## Drosophila melanogaster sol, FI20257p1

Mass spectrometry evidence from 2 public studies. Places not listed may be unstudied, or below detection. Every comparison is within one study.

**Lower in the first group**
- salm knockdown vs wild type — indirect flight muscles of adult Drosophila melanogaster — 6.3x (n=2)

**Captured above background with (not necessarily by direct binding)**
- anti-BRP immunoprecipitation vs IgG control — immunoprecipitates from synaptosome preparations of adult Drosophila melanogaster heads — 7.6x (n=4)

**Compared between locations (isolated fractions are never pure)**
- jump muscle vs flight muscle — Drosophila melanogaster — 5x lower (n=2)